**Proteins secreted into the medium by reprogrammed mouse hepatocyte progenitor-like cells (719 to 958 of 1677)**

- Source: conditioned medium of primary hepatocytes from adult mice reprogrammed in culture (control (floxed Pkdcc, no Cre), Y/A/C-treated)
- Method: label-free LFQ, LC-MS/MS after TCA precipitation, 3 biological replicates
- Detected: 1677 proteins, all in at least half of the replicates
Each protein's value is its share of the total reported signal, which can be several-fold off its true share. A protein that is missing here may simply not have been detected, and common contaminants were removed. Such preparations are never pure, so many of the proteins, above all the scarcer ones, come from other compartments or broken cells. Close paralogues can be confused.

| rank | symbol | accession | protein name | abundance (ppm) | seen in | annotated in |
| --- | --- | --- | --- | --- | --- | --- |
| 719 | Fgf21 | Q9JJN1 | Fibroblast growth factor 21 | 57 | 3/3 | secreted |
| 720 | Hars1 | Q61035 | Histidine--tRNA ligase, cytoplasmic | 57 | 3/3 | cytoplasm |
| 721 | Adam15 | O88839 | Disintegrin and metalloproteinase domain-containing protein 15 | 57 | 3/3 | endomembrane system and cell junction |
| 722 | Rpl18 | P35980 | Large ribosomal subunit protein eL18 | 57 | 3/3 | cytoplasm and cytosol |
| 723 | Akr1b1 | P45376 | Aldo-keto reductase family 1 member B1 | 57 | 3/3 | cytoplasm |
| 724 | Adam9 | Q61072 | Disintegrin and metalloproteinase domain-containing protein 9 | 57 | 3/3 | cell membrane |
| 725 | Rps6 | P62754 | Small ribosomal subunit protein eS6 | 57 | 3/3 | cytoplasm and nucleus |
| 726 | Tkfc | Q8VC30 | Triokinase/FMN cyclase | 56 | 3/3 |  |
| 727 | Lamp1 | P11438 | Lysosome-associated membrane glycoprotein 1 | 56 | 3/3 | lysosome and endosome membrane |
| 728 | Pcmt1 | P23506 | Protein-L-isoaspartate(D-aspartate) O-methyltransferase | 56 | 3/3 | cytoplasm and cytosol |
| 729 | Rpl18a | P62717 | Large ribosomal subunit protein eL20 | 56 | 3/3 | cytoplasm |
| 730 | Cxadr | P97792 | Coxsackievirus and adenovirus receptor homolog | 55 | 3/3 | cell membrane and basolateral cell membrane |
| 731 | Rap1b | Q99JI6 | Ras-related protein Rap-1b | 55 | 3/3 | cell membrane and cytoplasm |
| 732 | Eif3c | Q8R1B4 | Eukaryotic translation initiation factor 3 subunit C | 55 | 3/3 | cytoplasm |
| 733 | Tsg101 | Q61187 | Tumor susceptibility gene 101 protein | 55 | 3/3 | cytoplasm and early endosome membrane |
| 734 | Sdha | Q8K2B3 | Succinate dehydrogenase [ubiquinone] flavoprotein subunit, mitochondrial | 55 | 3/3 | mitochondrion |
| 735 | Ngf | P01139 | Beta-nerve growth factor | 55 | 3/3 | secreted and endosome lumen |
| 736 | Colgalt1 | Q8K297 | Procollagen galactosyltransferase 1 | 55 | 3/3 | endoplasmic reticulum |
| 737 | Dbt | P53395 | Lipoamide acyltransferase component of branched-chain alpha-keto acid dehydrogenase complex, mitochondrial | 54 | 3/3 | mitochondrion |
| 738 | Nop56 | Q9D6Z1 | Nucleolar protein 56 | 54 | 3/3 | nucleus and nucleolus |
| 739 | Psmb3 | Q9R1P1 | Proteasome subunit beta type-3 | 54 | 3/3 | cytoplasm and nucleus |
| 740 | Pfas | Q5SUR0 | Phosphoribosylformylglycinamidine synthase | 53 | 3/3 | cytoplasm |
| 741 | Nptn | P97300 | Neuroplastin | 53 | 3/3 | cell membrane and postsynaptic density |
| 742 | Decr1 | Q9CQ62 | 2,4-dienoyl-CoA reductase [(3E)-enoyl-CoA-producing], mitochondrial | 53 | 3/3 | mitochondrion |
| 743 | Jmjd8 | Q3TA59 | JmjC domain-containing protein 8 | 53 | 3/3 | endoplasmic reticulum and cytoplasm |
| 744 | Pygb | Q8CI94 | Glycogen phosphorylase, brain form | 52 | 3/3 |  |
| 745 | Rpl6 | P47911 | Large ribosomal subunit protein eL6 | 52 | 3/3 | cytoplasm and cytosol |
| 746 | Gmpr2 | Q99L27 | GMP reductase 2 | 52 | 3/3 |  |
| 747 | Cdc42 | P60766 | Cell division control protein 42 homolog | 52 | 3/3 | cell membrane and midbody |
| 748 | Etfa | Q99LC5 | Electron transfer flavoprotein subunit alpha, mitochondrial | 52 | 3/3 | mitochondrion |
| 749 | Rab1a | P62821 | Ras-related protein Rab-1A | 52 | 3/3 | Golgi and endoplasmic reticulum |
| 750 | Dync1i2 | O88487 | Cytoplasmic dynein 1 intermediate chain 2 | 52 | 3/3 | cytoplasm and cytoskeleton |
| 751 | Sema3c | Q62181 | Semaphorin-3C | 52 | 3/3 | secreted |
| 752 | Sgce | O70258 | Epsilon-sarcoglycan | 52 | 3/3 | cell membrane and sarcolemma |
| 753 | Thop1 | Q8C1A5 | Thimet oligopeptidase | 52 | 3/3 | cytoplasm |
| 754 | Dcbld2 | Q91ZV3 | Discoidin, CUB and LCCL domain-containing protein 2 | 52 | 3/3 | membrane |
| 755 | Hsd17b10 | O08756 | 3-hydroxyacyl-CoA dehydrogenase type-2 | 51 | 3/3 | mitochondrion |
| 756 | Hprt1 | P00493 | Hypoxanthine-guanine phosphoribosyltransferase | 51 | 3/3 | cytoplasm |
| 757 | Rac1/Rac3 | P63001 | Ras-related C3 botulinum toxin substrate 1 | 51 | 3/3 | cell membrane and melanosome |
| 758 | Ipo5 | Q8BKC5 | Importin-5 | 51 | 3/3 | cytoplasm and nucleus |
| 759 | Eif3b | Q8JZQ9 | Eukaryotic translation initiation factor 3 subunit B | 51 | 3/3 | cytoplasm and stress granule |
| 760 | Nutf2 | P61971 | Nuclear transport factor 2 | 51 | 3/3 | cytoplasm and cytosol |
| 761 | Ada | P03958 | Adenosine deaminase | 50 | 3/3 | cell membrane and cell junction |
| 762 | Shmt2 | Q9CZN7 | Serine hydroxymethyltransferase, mitochondrial | 50 | 3/3 | mitochondrion and cytoplasm |
| 763 | Psmb2 | Q9R1P3 | Proteasome subunit beta type-2 | 50 | 3/3 | cytoplasm and nucleus |
| 764 | Rab5c | P35278 | Ras-related protein Rab-5C | 50 | 3/3 | cell membrane and early endosome membrane |
| 765 | Pck2 | Q8BH04 | Phosphoenolpyruvate carboxykinase [GTP], mitochondrial | 50 | 3/3 | mitochondrion |
| 766 | Timm8a1 | Q9WVA2 | Mitochondrial import inner membrane translocase subunit Tim8 A | 50 | 3/3 | mitochondrion |
| 767 | Rnpep | Q8VCT3 | Aminopeptidase B | 50 | 3/3 | secreted |
| 768 | Septin7 | O55131 | Septin-7 | 50 | 3/3 | cytoplasm and chromosome |
| 769 | Col16a1 | Q8BLX7 | Collagen alpha-1(XVI) chain | 49 | 3/3 | secreted and extracellular space |
| 770 | Pcyox1 | Q9CQF9 | Prenylcysteine oxidase 1 | 49 | 3/3 | lysosome |
| 771 | Acat2 | Q8CAY6 | Acetyl-CoA acetyltransferase, cytosolic | 49 | 3/3 | cytoplasm and cytosol |
| 772 | Prps2 | Q9CS42 | Ribose-phosphate pyrophosphokinase 2 | 49 | 3/3 |  |
| 773 | Sord | Q64442 | Sorbitol dehydrogenase | 49 | 3/3 | mitochondrion and cell projection |
| 774 | Capn2 | O08529 | Calpain-2 catalytic subunit | 49 | 3/3 | cytoplasm and cell membrane |
| 775 | Sod3 | O09164 | Extracellular superoxide dismutase [Cu-Zn] | 49 | 3/3 | secreted and extracellular space |
| 776 | Igf2 | P09535 | Insulin-like growth factor 2 | 49 | 3/3 | secreted |
| 777 | Timm13 | P62075 | Mitochondrial import inner membrane translocase subunit Tim13 | 48 | 3/3 | mitochondrion |
| 778 | Itga3 | Q62470 | Integrin alpha-3 | 48 | 3/3 | cell membrane and cell projection |
| 779 | Srsf1 | Q6PDM2 | Serine/arginine-rich splicing factor 1 | 48 | 3/3 | cytoplasm and nucleus |
| 780 | Pitpna | P53810 | Phosphatidylinositol transfer protein alpha isoform | 48 | 3/3 | cytoplasm and nucleus |
| 781 | Rab6a/Rab6b | P35279 | Ras-related protein Rab-6A | 48 | 3/3 | Golgi and cytoplasmic vesicle |
| 782 | Dnm1l | Q8K1M6 | Dynamin-1-like protein | 48 | 3/3 | cytoplasm and cytosol |
| 783 | Abracl | Q4KML4 | Costars family protein ABRACL | 47 | 3/3 |  |
| 784 | Rbbp7 | Q60973 | Histone-binding protein RBBP7 | 47 | 3/3 | nucleus |
| 785 | Acp6 | Q8BP40 | Lysophosphatidic acid phosphatase type 6 | 47 | 3/3 | mitochondrion |
| 786 | Fuca1 | Q99LJ1 | Tissue alpha-L-fucosidase | 47 | 3/3 | lysosome |
| 787 | Kars1 | Q99MN1 | Lysine--tRNA ligase | 47 | 3/3 | cytoplasm and cytosol |
| 788 | Osmr | O70458 | Oncostatin-M-specific receptor subunit beta | 46 | 3/3 | membrane |
| 789 | Rpl3 | P27659 | Large ribosomal subunit protein uL3 | 46 | 3/3 | nucleus and nucleolus |
| 790 | Atp5f1d | Q9D3D9 | ATP synthase F(1) complex subunit delta, mitochondrial | 46 | 2/3 | mitochondrion |
| 791 | Dhx15 | O35286 | ATP-dependent RNA helicase DHX15 | 46 | 3/3 | nucleus and nucleolus |
| 792 | Ahsa1 | Q8BK64 | Activator of 90 kDa heat shock protein ATPase homolog 1 | 46 | 3/3 | cytoplasm and cytosol |
| 793 | Mydgf | Q9CPT4 | Myeloid-derived growth factor | 46 | 3/3 | secreted and endoplasmic reticulum |
| 794 | Enpp2 | Q9R1E6 | Autotaxin | 45 | 3/3 | secreted |
| 795 | Ptk7 | Q8BKG3 | Inactive tyrosine-protein kinase 7 | 45 | 3/3 | membrane and cell junction |
| 796 | Rbm3 | O89086 | RNA-binding protein 3 | 45 | 3/3 | nucleus and cytoplasm |
| 797 | Tspan4 | Q9DCK3 | Tetraspanin-4 | 45 | 3/3 | membrane |
| 798 | Myg1 | Q9JK81 | MYG1 exonuclease | 45 | 3/3 | nucleus and nucleoplasm |
| 799 | Actr1b | Q8R5C5 | Beta-centractin | 45 | 3/3 | cytoplasm and cytoskeleton |
| 800 | Psmb6 | Q60692 | Proteasome subunit beta type-6 | 45 | 3/3 | cytoplasm and nucleus |
| 801 | Cox6b1 | P56391 | Cytochrome c oxidase subunit 6B1 | 45 | 3/3 | mitochondrion |
| 802 | Arpc5 | Q9CPW4 | Actin-related protein 2/3 complex subunit 5 | 44 | 3/3 | cytoplasm and cytoskeleton |
| 803 | Ndst1 | Q3UHN9 | Bifunctional heparan sulfate N-deacetylase/N-sulfotransferase 1 | 44 | 3/3 | Golgi |
| 804 | Farp1 | F8VPU2 | FERM, ARHGEF and pleckstrin domain-containing protein 1 | 44 | 3/3 | cell membrane and synapse |
| 805 | Nsfl1c | Q9CZ44 | NSFL1 cofactor p47 | 44 | 3/3 | nucleus and Golgi |
| 806 | Zyx | Q62523 | Zyxin | 44 | 3/3 | cytoplasm and cytoskeleton |
| 807 | Rida | P52760 | 2-iminobutanoate/2-iminopropanoate deaminase | 44 | 3/3 | cytoplasm and nucleus |
| 808 | Eef1b | O70251 | Elongation factor 1-beta | 44 | 3/3 |  |
| 809 | Tgfb1 | P04202 | Transforming growth factor beta-1 proprotein | 44 | 3/3 | secreted and extracellular space |
| 810 | Psmd6 | Q99JI4 | 26S proteasome non-ATPase regulatory subunit 6 | 44 | 3/3 |  |
| 811 | Srsf2 | Q62093 | Serine/arginine-rich splicing factor 2 | 44 | 3/3 | nucleus and nucleoplasm |
| 812 | Fjx1 | Q8BQB4 | Four-jointed box protein 1 | 44 | 3/3 | secreted |
| 813 | H6pd | Q8CFX1 | GDH/6PGL endoplasmic bifunctional protein | 44 | 3/3 | endoplasmic reticulum |
| 814 | Gnai2 | P08752 | Guanine nucleotide-binding protein G(i) subunit alpha-2 | 44 | 3/3 | cytoplasm and cytoskeleton |
| 815 | Eif2s1 | Q6ZWX6 | Eukaryotic translation initiation factor 2 subunit 1 | 44 | 3/3 | cytoplasm and stress granule |
| 816 | Apex1 | P28352 | DNA repair nuclease/redox regulator APEX1 | 43 | 3/3 | nucleus and nucleolus |
| 817 | Serinc5 | Q8BHJ6 | Serine incorporator 5 | 43 | 3/3 | cell membrane |
| 818 | Dpp4 | P28843 | Dipeptidyl peptidase 4 | 43 | 3/3 | secreted and cell membrane |
| 819 | Fah | P35505 | Fumarylacetoacetase | 43 | 3/3 |  |
| 820 | Snrpd3 | P62320 | Small nuclear ribonucleoprotein Sm D3 | 43 | 3/3 | cytoplasm and cytosol |
| 821 | Uts2b | Q765I1 | Urotensin-2B | 43 | 3/3 | secreted |
| 822 | Cd2ap | Q9JLQ0 | CD2-associated protein | 43 | 3/3 | cytoplasm and cytoskeleton |
| 823 | Bax | Q07813 | Apoptosis regulator BAX | 43 | 3/3 | mitochondrion and cytoplasm |
| 824 | Psmd3 | P14685 | 26S proteasome non-ATPase regulatory subunit 3 | 43 | 3/3 |  |
| 825 | Canx | P35564 | Calnexin | 42 | 3/3 | endoplasmic reticulum and mitochondrion |
| 826 | Psmb5 | O55234 | Proteasome subunit beta type-5 | 42 | 3/3 | cytoplasm and nucleus |
| 827 | Lmnb2 | P21619 | Lamin-B2 | 42 | 3/3 | nucleus |
| 828 | Rrbp1 | Q99PL5 | Ribosome-binding protein 1 | 42 | 3/3 | endoplasmic reticulum |
| 829 | Pgm2 | Q7TSV4 | Phosphopentomutase | 42 | 3/3 | cytoplasm and cytosol |
| 830 | Galk1 | Q9R0N0 | Galactokinase | 41 | 3/3 |  |
| 831 | Sil1 | Q9EPK6 | Nucleotide exchange factor SIL1 | 41 | 3/3 | endoplasmic reticulum |
| 832 | Plxdc2 | Q9DC11 | Plexin domain-containing protein 2 | 41 | 3/3 | membrane |
| 833 | Pla2g15 | Q8VEB4 | Lysosomal phospholipase A and acyltransferase | 41 | 3/3 | secreted and lysosome |
| 834 | Ezr | P26040 | Ezrin | 41 | 3/3 | apical cell membrane and cell projection |
| 835 | Snrpb/Snrpn | P27048 | Small nuclear ribonucleoprotein-associated protein B | 41 | 3/3 | cytoplasm and cytosol |
| 836 | Tpm3 | P21107 | Tropomyosin alpha-3 chain | 41 | 3/3 | cytoplasm and cytoskeleton |
| 837 | Bdnf | P21237 | Neurotrophic factor BDNF precursor form | 41 | 3/3 | secreted |
| 838 | Rpl13 | P47963 | Large ribosomal subunit protein eL13 | 41 | 3/3 | cytoplasm |
| 839 | Txndc17 | Q9CQM5 | Thioredoxin domain-containing protein 17 | 41 | 3/3 | cytoplasm |
| 840 | Tsnax | Q9QZE7 | Translin-associated protein X | 40 | 3/3 | cytoplasm and perinuclear region |
| 841 | Pgm3 | Q9CYR6 | Phosphoacetylglucosamine mutase | 40 | 3/3 |  |
| 842 | Ahnak2 | E9PYB0 |  | 40 | 3/3 |  |
| 843 | Srsf7 | Q8BL97 | Serine/arginine-rich splicing factor 7 | 40 | 3/3 | nucleus and cytoplasm |
| 844 | Fras1 | Q80T14 | Extracellular matrix organizing protein FRAS1 | 40 | 3/3 | cell membrane |
| 845 | Fkbp3 | Q62446 | Peptidyl-prolyl cis-trans isomerase FKBP3 | 40 | 3/3 | nucleus |
| 846 | Cachd1 | Q6PDJ1 | VWFA and cache domain-containing protein 1 | 40 | 3/3 | membrane |
| 847 | Scp2 | P32020 | Sterol carrier protein 2 | 40 | 3/3 | cytoplasm and peroxisome |
| 848 | Gstm5 | P48774 | Glutathione S-transferase Mu 5 | 40 | 3/3 | cytoplasm |
| 849 | Dlat | Q8BMF4 | Dihydrolipoyllysine-residue acetyltransferase component of pyruvate dehydrogenase complex, mitochondrial | 40 | 3/3 | mitochondrion |
| 850 | Rab11b/Rab11a | P46638 | Ras-related protein Rab-11B | 40 | 3/3 | recycling endosome membrane and cytoplasmic vesicle |
| 851 | Xpo1 | Q6P5F9 | Exportin-1 | 39 | 3/3 | cytoplasm and nucleus |
| 852 | Hdgf | P51859 | Hepatoma-derived growth factor | 39 | 3/3 | nucleus and cytoplasm |
| 853 | Rps12 | P63323 | Small ribosomal subunit protein eS12 | 39 | 3/3 | nucleus and nucleolus |
| 854 | Gfus | P23591 | GDP-L-fucose synthase | 39 | 3/3 |  |
| 855 | Gpc1 | Q9QZF2 | Glypican-1 | 39 | 3/3 | cell membrane and endosome |
| 856 | Psmc5 | P62196 | 26S proteasome regulatory subunit 8 | 39 | 3/3 | cytoplasm and nucleus |
| 857 | Vac14 | Q80WQ2 | Protein VAC14 homolog | 39 | 3/3 | endosome membrane and microsome membrane |
| 858 | Ppid | Q9CR16 | Peptidyl-prolyl cis-trans isomerase D | 38 | 3/3 | cytoplasm and nucleus |
| 859 | Psmc4 | P54775 | 26S proteasome regulatory subunit 6B | 38 | 3/3 | cytoplasm and nucleus |
| 860 | Ptges3 | Q9R0Q7 | Prostaglandin E synthase 3 | 38 | 3/3 | cytoplasm |
| 861 | Eif6 | O55135 | Eukaryotic translation initiation factor 6 | 38 | 3/3 | cytoplasm and nucleus |
| 862 | Afdn | Q9QZQ1 | Afadin | 38 | 3/3 | cell junction and adherens junction |
| 863 | Bphl | Q8R164 | Serine hydrolase BPHL | 38 | 3/3 | mitochondrion |
| 864 | Rps15a | P62245 | Small ribosomal subunit protein uS8 | 38 | 3/3 | cytoplasm and nucleus |
| 865 | Rab7a | P51150 | Ras-related protein Rab-7a | 38 | 3/3 | cytoplasmic vesicle and phagosome membrane |
| 866 | Man1c1 | Q6NXK9 | alpha-1,2-Mannosidase | 37 | 3/3 |  |
| 867 | Kyat3 | Q71RI9 | Kynurenine--oxoglutarate transaminase 3 | 37 | 3/3 |  |
| 868 | Sri | Q6P069 | Sorcin | 37 | 3/3 | cytoplasm and sarcoplasmic reticulum membrane |
| 869 | Capg | P24452 | Macrophage-capping protein | 37 | 3/3 | nucleus and cytoplasm |
| 870 | P10404 | P10404 | MLV-related proviral Env polyprotein | 37 | 3/3 | virion membrane and cell membrane |
| 871 | Psma2 | P49722 | Proteasome subunit alpha type-2 | 37 | 3/3 | cytoplasm and nucleus |
| 872 | Fermt2 | Q8CIB5 | Fermitin family homolog 2 | 37 | 3/3 | cytoplasm and cell cortex |
| 873 | C1qb | P14106 | Complement C1q subcomponent subunit B | 37 | 3/3 | secreted and cell surface |
| 874 | Igf2r | Q07113 | Cation-independent mannose-6-phosphate receptor | 37 | 3/3 | Golgi and endosome membrane |
| 875 | Nop58 | Q6DFW4 | Nucleolar protein 58 | 37 | 3/3 | nucleus and nucleolus |
| 876 | Ctsh | P49935 | Pro-cathepsin H | 37 | 3/3 | lysosome |
| 877 | Pitrm1 | Q8K411 | Presequence protease, mitochondrial | 37 | 3/3 | mitochondrion |
| 878 | Prnp | P04925 | Major prion protein | 37 | 3/3 | cell membrane and Golgi |
| 879 | Qprt | Q91X91 | Nicotinate-nucleotide pyrophosphorylase [carboxylating] | 36 | 3/3 |  |
| 880 | Etfb | Q9DCW4 | Electron transfer flavoprotein subunit beta | 36 | 3/3 | mitochondrion |
| 881 | Gnpda1 | O88958 | Glucosamine-6-phosphate deaminase 1 | 36 | 3/3 | cytoplasm |
| 882 | Lactb2 | Q99KR3 | Endoribonuclease LACTB2 | 36 | 3/3 | mitochondrion |
| 883 | Xylb | Q3TNA1 | Xylulose kinase | 36 | 3/3 |  |
| 884 | Galnt10 | Q6P9S7 | Polypeptide N-acetylgalactosaminyltransferase 10 | 36 | 3/3 | Golgi |
| 885 | Rpl13a | P19253 | Large ribosomal subunit protein uL13 | 36 | 3/3 | cytoplasm |
| 886 | Eif3m | Q99JX4 | Eukaryotic translation initiation factor 3 subunit M | 36 | 3/3 | cytoplasm |
| 887 | Usp5 | P56399 | Ubiquitin carboxyl-terminal hydrolase 5 | 36 | 3/3 | cytoplasm and stress granule |
| 888 | H2-Q10 | P01898 | H-2 class I histocompatibility antigen, Q10 alpha chain | 36 | 3/3 | membrane |
| 889 | Psmd8 | Q9CX56 | 26S proteasome non-ATPase regulatory subunit 8 | 36 | 3/3 |  |
| 890 | Blvra | Q9CY64 | Biliverdin reductase A | 36 | 3/3 | cytoplasm and cytosol |
| 891 | Apcs | P12246 | Serum amyloid P-component | 36 | 3/3 | secreted |
| 892 | Mthfd1 | Q922D8 | C-1-tetrahydrofolate synthase, cytoplasmic | 35 | 3/3 | cytoplasm |
| 893 | Gaa | P70699 | Lysosomal alpha-glucosidase | 35 | 3/3 | lysosome |
| 894 | Khdrbs1 | Q60749 | KH domain-containing, RNA-binding, signal transduction-associated protein 1 | 35 | 3/3 | nucleus and cytoplasm |
| 895 | Tardbp | Q921F2 | TAR DNA-binding protein 43 | 35 | 3/3 | nucleus and cytoplasm |
| 896 | Crtap | Q9CYD3 | Cartilage-associated protein | 35 | 3/3 | secreted and extracellular space |
| 897 | Rps25 | P62852 | Small ribosomal subunit protein eS25 | 35 | 3/3 | cytoplasm |
| 898 | Eloc | P83940 | Elongin-C | 35 | 3/3 | nucleus |
| 899 | Ralb | Q9JIW9 | Ras-related protein Ral-B | 35 | 3/3 | cell membrane and midbody |
| 900 | Cfhr2 | Q4LDF6 | Complement factor H-related 2 | 35 | 3/3 |  |
| 901 | Vps28 | Q9D1C8 | Vacuolar protein sorting-associated protein 28 homolog | 35 | 3/3 | cell membrane and late endosome membrane |
| 902 | Nherf1 | P70441 | Na(+)/H(+) exchange regulatory cofactor NHE-RF1 | 35 | 3/3 | cytoplasm and apical cell membrane |
| 903 | Psmb4 | P99026 | Proteasome subunit beta type-4 | 35 | 3/3 | cytoplasm and nucleus |
| 904 | Sec31a | Q3UPL0 | Protein transport protein Sec31A | 35 | 3/3 | cytoplasm and cytoplasmic vesicle |
| 905 | Psmc3 | O88685 | 26S proteasome regulatory subunit 6A | 35 | 3/3 | cytoplasm and nucleus |
| 906 | Ilf3 | Q9Z1X4 | Interleukin enhancer-binding factor 3 | 34 | 3/3 | nucleus and nucleolus |
| 907 | Akr1c19 | G3X9Y6 | Aldo-keto reductase family 1, member C19 | 34 | 3/3 |  |
| 908 | Arsa | P50428 | Arylsulfatase A | 34 | 3/3 | endoplasmic reticulum and lysosome |
| 909 | Kiaa0319l | Q8K135 | Dyslexia-associated protein KIAA0319-like protein | 34 | 3/3 | cytoplasmic granule membrane and Golgi |
| 910 | Pld3 | O35405 | 5'-3' exonuclease PLD3 | 34 | 3/3 | endoplasmic reticulum and lysosome |
| 911 | Arsg | Q3TYD4 | Arylsulfatase G | 34 | 3/3 | lysosome |
| 912 | Crot | Q9DC50 | Peroxisomal carnitine O-octanoyltransferase | 34 | 3/3 | peroxisome |
| 913 | Pafah1b3 | Q61205 | Platelet-activating factor acetylhydrolase IB subunit alpha1 | 34 | 3/3 | cytoplasm |
| 914 | Pfkl | P12382 | ATP-dependent 6-phosphofructokinase, liver type | 34 | 3/3 | cytoplasm |
| 915 | Arfgef2 | A2A5R2 | Brefeldin A-inhibited guanine nucleotide-exchange protein 2 | 34 | 3/3 | cytoplasm and membrane |
| 916 | Elavl1 | P70372 | ELAV-like protein 1 | 34 | 3/3 | cytoplasm and nucleus |
| 917 | Rpl27a | P14115 | Large ribosomal subunit protein uL15 | 34 | 3/3 | cytoplasm |
| 918 | Cald1 | E9QA15 | Caldesmon 1 | 34 | 3/3 |  |
| 919 | Amt | Q8CFA2 | Aminomethyltransferase, mitochondrial | 34 | 2/3 | mitochondrion |
| 920 | Pah | P16331 | Phenylalanine-4-hydroxylase | 33 | 3/3 |  |
| 921 | Cnpy2 | Q9QXT0 | Protein canopy homolog 2 | 33 | 3/3 | endoplasmic reticulum |
| 922 | Casp6 | O08738 | Caspase-6 | 33 | 3/3 | cytoplasm and nucleus |
| 923 | Ruvbl2 | Q9WTM5 | RuvB-like 2 | 33 | 3/3 | nucleus and nucleoplasm |
| 924 | Mink1 | Q9JM52 | Misshapen-like kinase 1 | 33 | 3/3 | cytoplasm and postsynaptic density |
| 925 | Anpep | P97449 | Aminopeptidase N | 33 | 3/3 | cell membrane |
| 926 | Coro1c | Q9WUM4 | Coronin-1C | 33 | 3/3 | cell membrane and cell projection |
| 927 | Eif3d | O70194 | Eukaryotic translation initiation factor 3 subunit D | 33 | 3/3 | cytoplasm |
| 928 | Fkbp1a | P26883 | Peptidyl-prolyl cis-trans isomerase FKBP1A | 33 | 3/3 | cytoplasm and cytosol |
| 929 | Dkk3 | Q9QUN9 | Dickkopf-related protein 3 | 33 | 3/3 | secreted |
| 930 | St3gal2 | Q11204 | CMP-N-acetylneuraminate-beta-galactosamide-alpha-2,3-sialyltransferase 2 | 33 | 3/3 | Golgi and secreted |
| 931 | Cxcl16 | Q8BSU2 | C-X-C motif chemokine 16 | 33 | 3/3 | membrane |
| 932 | Ldhb | P16125 | L-lactate dehydrogenase B chain | 33 | 3/3 | cytoplasm and mitochondrion |
| 933 | Naxd | Q9CZ42 | ATP-dependent (S)-NAD(P)H-hydrate dehydratase | 33 | 3/3 | mitochondrion |
| 934 | Eif3i | Q9QZD9 | Eukaryotic translation initiation factor 3 subunit I | 32 | 3/3 | cytoplasm |
| 935 | Plscr3 | Q9JIZ9 | Phospholipid scramblase 3 | 32 | 3/3 | mitochondrion and nucleus |
| 936 | Sdc4 | O35988 | Syndecan-4 | 32 | 3/3 | membrane and secreted |
| 937 | Mogs | Q80UM7 | Mannosyl-oligosaccharide glucosidase | 32 | 3/3 | endoplasmic reticulum |
| 938 | Adsl | P54822 | Adenylosuccinate lyase | 32 | 3/3 |  |
| 939 | Ddah2 | Q99LD8 | Putative hydrolase DDAH2 | 32 | 3/3 | cytoplasm and mitochondrion |
| 940 | Psmc2 | P46471 | 26S proteasome regulatory subunit 7 | 31 | 3/3 | cytoplasm |
| 941 | Rps23 | P62267 | Small ribosomal subunit protein uS12 | 31 | 3/3 | cytoplasm and cytosol |
| 942 | Rps14 | P62264 | Small ribosomal subunit protein uS11 | 31 | 3/3 | cytoplasm and nucleus |
| 943 | Notch2 | O35516 | Neurogenic locus notch homolog protein 2 | 31 | 3/3 | cell membrane and nucleus |
| 944 | Atp6v1h | Q8BVE3 | V-type proton ATPase subunit H | 31 | 3/3 | cytoplasmic vesicle and clathrin-coated vesicle membrane |
| 945 | Pdlim7 | Q3TJD7 | PDZ and LIM domain protein 7 | 31 | 3/3 | cytoplasm and cytoskeleton |
| 946 | Robo1 | O89026 | Roundabout homolog 1 | 31 | 3/3 | cell membrane and cell projection |
| 947 | Prpf19 | Q99KP6 | Pre-mRNA-processing factor 19 | 31 | 3/3 | nucleus and nucleoplasm |
| 948 | Banf1 | O54962 | Barrier-to-autointegration factor | 31 | 2/3 | nucleus and chromosome |
| 949 | Akr1b10 | G5E895 | aldose reductase | 31 | 3/3 |  |
| 950 | Anp32b | Q9EST5 | Acidic leucine-rich nuclear phosphoprotein 32 family member B | 31 | 3/3 | nucleus |
| 951 | F12 | Q80YC5 | Coagulation factor XII | 31 | 3/3 | secreted |
| 952 | Renbp | P82343 | N-acylglucosamine 2-epimerase | 31 | 3/3 |  |
| 953 | Aldh1l2 | Q8K009 | Mitochondrial 10-formyltetrahydrofolate dehydrogenase | 31 | 3/3 | mitochondrion |
| 954 | Gpx1 | P11352 | Glutathione peroxidase 1 | 31 | 3/3 | cytoplasm and mitochondrion |
| 955 | Erp29 | P57759 | Endoplasmic reticulum resident protein 29 | 30 | 3/3 | endoplasmic reticulum and melanosome |
| 956 | Ppm1l | Q8BHN0 | Protein phosphatase 1L | 30 | 3/3 | membrane |
| 957 | Ly96 | Q9JHF9 | Lymphocyte antigen 96 | 30 | 3/3 | secreted and extracellular space |
| 958 | Mgat4b | Q812F8 | Alpha-1,3-mannosyl-glycoprotein 4-beta-N-acetylglucosaminyltransferase B | 30 | 3/3 | Golgi |